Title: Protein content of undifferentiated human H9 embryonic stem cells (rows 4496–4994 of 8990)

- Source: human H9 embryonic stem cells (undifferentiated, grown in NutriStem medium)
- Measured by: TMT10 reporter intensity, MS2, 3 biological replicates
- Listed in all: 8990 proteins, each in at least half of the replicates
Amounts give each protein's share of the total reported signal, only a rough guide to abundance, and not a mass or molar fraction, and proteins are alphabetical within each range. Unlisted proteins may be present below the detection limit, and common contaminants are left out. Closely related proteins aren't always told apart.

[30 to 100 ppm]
- AAMDC [Q9H7C9]
- ABCC4 [O15439]
- ABHD11 [Q8NFV4]
- ABHD14B [Q96IU4]
- ABHD4 [Q8TB40]
- ACAD10 [Q6JQN1]
- ACP2 [P11117]
- ADAM9 [Q13443]
- ADNP2 [Q6IQ32]
- ADPGK [Q9BRR6]
- AGAP1 [Q9UPQ3]
- AGPAT1 [Q99943]
- AHDC1 [Q5TGY3]
- AIFM2 [Q9BRQ8]
- AKAP11 [Q9UKA4]
- AKR1C1 [Q04828]
- AKT1S1 [Q96B36]
- ALAS1 [P13196]
- ALDH5A1 [P51649]
- ALG5 [Q9Y673]
- ALG6 [Q9Y672]
- ALG8 [Q9BVK2]
- ALKBH2 [Q6NS38]
- ALKBH5 [Q6P6C2]
- AMDHD2 [Q9Y303]
- AMMECR1 [Q9Y4X0]
- ANKRD11 [Q6UB99]
- ANKRD50 [Q9ULJ7]
- ANTXR1 [Q9H6X2]
- AP1S2 [P56377]
- APOL2 [J3KQL8]
- ARHGEF12 [Q9NZN5]
- ARL1 [P40616]
- ARL14EP [Q8N8R7]
- ARL2BP [Q9Y2Y0]
- ARL6IP4 [Q66PJ3]
- ARPC1B [O15143]
- ARSB [P15848]
- ASCC2 [Q9H1I8]
- ATAT1 [Q5SQI0]
- ATF2 [P15336]
- ATG13 [O75143]
- ATG5 [Q9H1Y0]
- ATP6V1D [Q9Y5K8]
- ATP6V1G1 [O75348]
- B2M [P61769]
- BACH1 [O14867]
- BCAP29 [Q9UHQ4]
- BCAS3 [Q9H6U6]
- BCAT2 [O15382]
- BICD1 [Q96G01]
- BID [P55957]
- BLTP3A [Q6BDS2]
- BOLA2 [Q9H3K6]
- BOLA3 [Q53S33]
- BORCS5 [Q969J3]
- BRK1 [Q8WUW1]
- C11orf68 [Q9H3H3]
- C2orf49 [Q9BVC5]
- C8orf33 [Q9H7E9]
- CACNA2D2 [Q9NY47]
- CAPN6 [Q9Y6Q1]
- CARNMT1 [Q8N4J0]
- CAVIN3 [Q969G5]
- CBR3 [O75828]
- CCDC59 [Q9P031]
- CCDC71L [Q8N9Z2]
- CCDC90B [Q9GZT6]
- CCDC91 [Q7Z6B0]
- CCNL1 [Q9UK58]
- CCNT1 [O60563]
- CD151 [P48509]
- CD47 [Q08722]
- CD74 [P04233]
- CDC6 [Q99741]
- CDIPT [O14735]
- CDK6 [Q00534]
- CDK8 [P49336]
- CDR2 [Q01850]
- CENPC [Q03188]
- CERS2 [Q96G23]
- CETN3 [O15182]
- CHCHD2/CHCHD2P9 [Q9Y6H1]
- CHCHD4 [Q8N4Q1]
- CHD3 [Q12873]
- CHDH [Q8NE62]
- CHN1 [P15882]
- CHP1 [Q99653]
- CHST14 [Q8NCH0]
- CIR1 [Q86X95]
- CLP1 [Q92989]
- CMPK1 [P30085]
- COL26A1 [Q96A83]
- COMMD10 [Q9Y6G5]
- COMMD3-BMI1 [R4GMX3]
- COMMD6 [Q7Z4G1]
- COMMD9 [Q9P000]
- COPS8 [Q99627]
- CORO2A [Q92828]
- CPXM1 [Q96SM3]
- CRIP2 [P52943]
- CRLF3 [Q8IUI8]
- CRYZL1 [O95825]
- CSNK1D [P48730]
- CTIF [O43310]
- CUSTOS [Q96C57]
- CUTC [Q9NTM9]
- CWC25 [Q9NXE8]
- CYBA [P13498]
- CYBC1 [Q9BQA9]
- CYTH2 [Q99418]
- DCP1A [Q9NPI6]
- DCTN5 [Q9BTE1]
- DCXR [Q7Z4W1]
- DDHD1 [Q8NEL9]
- DDRGK1 [Q96HY6]
- DDT/DDTL [P30046]
- DESI2 [Q9BSY9]
- DMD [P11532]
- DNAH3 [Q8TD57]
- DUSP3 [P51452]
- EEF1AKMT4/EEF1AKMT4-ECE2 [P0DPD7]
- EI24 [O14681]
- ELAVL2/ELAVL4 [Q12926]
- EMILIN1 [Q9Y6C2]
- EMILIN2 [Q9BXX0]
- EOGT [Q5NDL2]
- EPHB4 [P54760]
- EPM2AIP1 [Q7L775]
- ESS2 [Q96DF8]
- EXTL2 [Q9UBQ6]
- FAM114A1 [Q8IWE2]
- FAM133B/FAM133A [Q5BKY9]
- FAM162A [Q96A26]
- FAM193B [Q96PV7]
- FAM83G [A6ND36]
- FAM83H [Q6ZRV2]
- FBXO22 [Q8NEZ5]
- FBXO38 [Q6PIJ6]
- FBXO7 [Q9Y3I1]
- FCF1 [Q9Y324]
- FER [P16591]
- FGFBP3 [Q8TAT2]
- FIBP [O43427]
- FIS1 [Q9Y3D6]
- FOXK2 [Q01167]
- FUCA2 [Q9BTY2]
- FZD7 [O75084]
- GATC [O43716]
- GEMIN7 [Q9H840]
- GINS2 [Q9Y248]
- GLI2 [P10070]
- GLTP [Q9NZD2]
- GMEB1 [Q9Y692]
- GNAQ [P50148]
- GNS [P15586]
- GOLGA7 [Q7Z5G4]
- GON4L [Q3T8J9]
- GPALPP1 [Q8IXQ4]
- GPATCH1 [Q9BRR8]
- GPC6 [Q9Y625]
- GPSM1 [Q86YR5]
- GREM1 [O60565]
- GSDME [O60443]
- GSPT2 [Q8IYD1]
- GSTM3 [P21266]
- GTF2A1 [P52655]
- GTF2B [Q00403]
- GTSE1 [Q9NYZ3]
- GUK1 [B1ANH0]
- HAGH [Q16775]
- HDAC3 [O15379]
- HDHD2 [Q9H0R4]
- HECTD3 [Q5T447]
- HIBADH [P31937]
- HIF1AN [Q9NWT6]
- HINT2 [Q9BX68]
- HPS6 [Q86YV9]
- HRAS [P01112]
- HSD17B11 [Q8NBQ5]
- HSD17B2 [P37059]
- HSD17B7 [P56937]
- HTRA1 [Q92743]
- HYCC1 [H7C0W7]
- ID1 [P41134]
- IFIT1 [P09914]
- IFT172 [Q9UG01]
- IMPDH1 [P20839]
- ING4 [Q9UNL4]
- INPP5A [Q14642]
- INS/INS-IGF2 [P01308]
- INTS10 [Q9NVR2]
- INTS14 [Q96SY0]
- IPO13 [O94829]
- IREB2 [P48200]
- IRF2BP2 [Q7Z5L9]
- IRS1 [P35568]
- ISCA2 [Q86U28]
- ISG15 [P05161]
- ITGA7 [Q13683]
- JADE1 [Q6IE81]
- KANSL3 [Q9P2N6]
- KATNB1 [Q9BVA0]
- KBTBD4 [Q9NVX7]
- KBTBD7 [Q8WVZ9]
- KCTD10 [Q9H3F6]
- KCTD12 [Q96CX2]
- KDELR1/KDELR2 [P24390]
- KDM4A [O75164]
- KIAA0319L [Q8IZA0]
- KIF3B [O15066]
- KLHL4 [Q9C0H6]
- L1CAM [P32004]
- LAMA4 [Q16363]
- LCLAT1 [Q6UWP7]
- LDAF1 [Q96B96]
- LDAH [Q9H6V9]
- LEFTY2 [O00292]
- LENG8 [Q96PV6]
- LIMK1 [P53667]
- LMOD1 [P29536]
- LONP2 [Q86WA8]
- LPIN2 [Q92539]
- LRATD2 [Q96KN1]
- LRIG2 [O94898]
- LSM12 [Q3MHD2]
- LYRM4 [Q9HD34]
- MACROD1 [Q9BQ69]
- MAD2L1BP [Q15013]
- MALSU1 [Q96EH3]
- MAML1 [Q92585]
- MAN1A1 [P33908]
- MAP3K20 [Q9NYL2]
- MATN2 [O00339]
- MAU2 [Q9Y6X3]
- MBD1 [Q9UIS9]
- MBNL1 [Q9NR56]
- MBTD1 [Q05BQ5]
- MCRS1 [Q96EZ8]
- MED15 [Q96RN5]
- MED29 [Q9NX70]
- METTL14 [Q9HCE5]
- METTL2B [Q6P1Q9]
- MFAP2 [P55001]
- MICOS13 [Q5XKP0]
- MINDY3 [Q9H8M7]
- MLYCD [O95822]
- MMP2 [P08253]
- MNAT1 [P51948]
- MOB1B [Q7L9L4]
- MOB2 [Q70IA6]
- MRPL23 [Q16540]
- MRPL43 [Q8N983]
- MRPL54 [Q6P161]
- MRPS25 [P82663]
- MRS2 [Q9HD23]
- MRTFB [Q9ULH7]
- MSRB3 [F5H6G9]
- MTMR2 [Q13614]
- MTMR6 [Q9Y217]
- MTX3 [Q5HYI7]
- MXRA7 [P84157]
- MXRA8 [Q9BRK3]
- MYCBP [Q99417]
- MYD88 [Q99836]
- MYSM1 [Q5VVJ2]
- NADK [O95544]
- NCOA4 [Q13772]
- NDE1 [Q9NXR1]
- NDRG1 [Q92597]
- NDUFA5 [Q16718]
- NDUFA6 [P56556]
- NDUFB11 [Q9NX14]
- NDUFB3 [O43676]
- NDUFB4 [O95168]
- NDUFB5 [O43674]
- NDUFB7 [P17568]
- NDUFS5 [O43920]
- NDUFS6 [O75380]
- NEB [P20929]
- NEDD4 [P46934]
- NELL2 [Q99435]
- NEURL4 [Q96JN8]
- NHERF2 [Q15599]
- NME4 [O00746]
- NNMT [P40261]
- NQO2 [P16083]
- NRF1 [Q16656]
- NSMAF [Q92636]
- NSMCE2 [Q96MF7]
- NT5C3B [Q969T7]
- NUBP1 [P53384]
- NUDT1 [P36639]
- NUDT15 [Q9NV35]
- NUDT9 [Q9BW91]
- NUP42 [O15504]
- OGFOD3 [Q6PK18]
- OSTF1 [Q92882]
- OTULIN [Q96BN8]
- OTX2 [P32243]
- PALD1 [Q9ULE6]
- PANK1 [Q8TE04]
- PARVB [Q9HBI1]
- PAXIP1 [Q6ZW49]
- PCBD2 [Q9H0N5]
- PCDH18 [Q9HCL0]
- PCYOX1L [Q8NBM8]
- PDCD2L [Q9BRP1]
- PDE5A [O76074]
- PDF [Q9HBH1]
- PDGFRB [P09619]
- PDLIM3 [Q53GG5]
- PDSS2 [Q86YH6]
- PECR [Q9BY49]
- PEX3 [P56589]
- PEX5 [P50542]
- PFDN1 [O60925]
- PGGT1B [P53609]
- PGPEP1 [Q9NXJ5]
- PHF21A [Q96BD5]
- PHYH [O14832]
- PI4KB [Q9UBF8]
- PIAS4 [Q8N2W9]
- PIKFYVE [Q9Y2I7]
- PKD2 [Q13563]
- PLEKHG2 [Q9H7P9]
- POLR1D [P0DPB6]
- POLR1F [Q3B726]
- POLR2J [P52435]
- POLR3D [P05423]
- POMK [Q9H5K3]
- PPM1E [Q8WY54]
- PPM1H [Q9ULR3]
- PPOX [P50336]
- PPP1R9B [Q96SB3]
- PPP3CB [P16298]
- PRKCZ [Q05513]
- PRKD2 [Q9BZL6]
- PRSS23 [O95084]
- PTER [Q96BW5]
- PTGFRN [Q9P2B2]
- PTGS1 [P23219]
- PTPRA [P18433]
- PURB [Q96QR8]
- PUS3 [Q9BZE2]
- PYGM [P11217]
- RAB11FIP5 [Q9BXF6]
- RAB33A [Q14088]
- RAB43 [Q86YS6]
- RABAC1 [Q9UI14]
- RABEPK [Q7Z6M1]
- RABGGTB [P53611]
- RAD1 [O60671]
- RAI1 [Q7Z5J4]
- RALB [P11234]
- RANGRF [Q9HD47]
- RAPGEF2 [Q9Y4G8]
- RBIS [Q8N0T1]
- RBM41 [Q96IZ5]
- RBM45 [Q8IUH3]
- RBMXL1 [Q96E39]
- RBSN [Q9H1K0]
- RBX1 [P62877]
- RDH13 [Q8NBN7]
- RETSAT [Q6NUM9]
- RFTN1 [Q14699]
- RHOG [P84095]
- RMC1 [Q96DM3]
- RMND5B [Q96G75]
- RND3 [P61587]
- RNF113A [O15541]
- RNF130 [Q86XS8]
- RPS6KA4 [O75676]
- RREB1 [Q92766]
- RSRC2 [Q7L4I2]
- SCLY [Q96I15]
- SDC1 [P18827]
- SDF2 [Q99470]
- SECISBP2 [Q96T21]
- SELENOF [O60613]
- SEMA3A [Q14563]
- SENP6 [Q9GZR1]
- SEPTIN6 [Q14141]
- SERPING1 [P05155]
- SGO2 [Q562F6]
- SIK3 [Q9Y2K2]
- SKA1 [Q96BD8]
- SKA2 [Q8WVK7]
- SLC12A4 [Q9UP95]
- SLC19A1 [P41440]
- SLC20A1 [Q8WUM9]
- SLC27A2 [O14975]
- SLC33A1 [O00400]
- SLC7A11 [Q9UPY5]
- SLC7A8 [Q9UHI5]
- SLC9A1 [P19634]
- SMG7 [Q92540]
- SMIM20 [Q8N5G0]
- SNAP29 [O95721]
- SNX18 [Q96RF0]
- SNX30 [Q5VWJ9]
- SNX8 [Q9Y5X2]
- SORBS3 [O60504]
- SOS1 [Q07889]
- SPG11 [Q96JI7]
- SSBP3 [Q9BWW4]
- SSR1 [P43307]
- STIM2 [Q9P246]
- STK38L [Q9Y2H1]
- STX12 [Q86Y82]
- STX16 [O14662]
- SUOX [P51687]
- SYN1 [P17600]
- TACC1 [O75410]
- TAF3 [Q5VWG9]
- TAMM41 [Q96BW9]
- TBC1D2 [Q9BYX2]
- TBC1D24 [Q9ULP9]
- TBC1D7 [Q9P0N9]
- TBCEL [Q5QJ74]
- TBPL1 [P62380]
- TCEAL8 [Q8IYN2]
- TDP2 [O95551]
- TDRD3 [Q9H7E2]
- TECPR2 [O15040]
- TGFBR1 [P36897]
- THAP12 [O43422]
- THG1L [Q9NWX6]
- TIMM9 [Q9Y5J7]
- TIMMDC1 [Q9NPL8]
- TMCO1 [Q9UM00]
- TMED4 [Q7Z7H5]
- TMED8 [Q6PL24]
- TMEM109 [Q9BVC6]
- TMEM126A [Q9H061]
- TMEM181 [Q9P2C4]
- TMEM201 [Q5SNT2]
- TMEM245 [Q9H330]
- TMEM30A [Q9NV96]
- TMT1B [Q6UX53]
- TONSL [Q96HA7]
- TOP3B [O95985]
- TP53I11 [O14683]
- TRAM1 [Q15629]
- TRIM3 [O75382]
- TRIM36 [Q9NQ86]
- TRIM65 [Q6PJ69]
- TRIML2 [Q8N7C3]
- TRIR [Q9BQ61]
- TRMT6 [Q9UJA5]
- TSC1 [Q92574]
- TSEN34 [Q9BSV6]
- TUSC3 [Q13454]
- TUT1 [Q9H6E5]
- TXNRD2 [Q9NNW7]
- UBE2J1 [Q9Y385]
- UBE2T [Q9NPD8]
- UBL4A [P11441]
- UBL7 [Q96S82]
- UBN2 [Q6ZU65]
- UBP1 [Q9NZI7]
- UFM1 [P61960]
- UNG [P13051]
- USP33 [Q8TEY7]
- UXS1 [Q8NBZ7]
- VAMP3 [Q15836]
- VARS2 [Q5ST30]
- VASN [Q6EMK4]
- VIPAS39 [Q9H9C1]
- VLDLR [P98155]
- VPS72 [Q15906]
- VWA1 [Q6PCB0]
- WARS2 [Q9UGM6]
- WDR4 [P57081]
- WDR41 [Q9HAD4]
- WDR45B [Q5MNZ6]
- WDR73 [Q6P4I2]
- WDR89 [Q96FK6]
- WDSUB1 [Q8N9V3]
- WWP2 [O00308]
- YIPF3 [Q9GZM5]
- ZBTB24 [O43167]
- ZBTB7A [O95365]
- ZCRB1 [Q8TBF4]
- ZFP36L2 [P47974]
- ZFYVE1 [Q9HBF4]
- ZMYND11 [Q15326]
- ZNF346 [Q9UL40]
- ZNF384 [Q8TF68]
- ZNF428 [Q96B54]
- ZNF516 [Q92618]
- ZNF579 [Q8NAF0]
- ZNF592 [Q92610]
- ZNF629 [Q9UEG4]
- ZNF8 [P17098]
- ZNF830 [Q96NB3]
- ZNF85 [Q03923]
- ZNG1B/ZNG1E/ZNG1C [Q8IUF1]
- ZYG11B [Q9C0D3]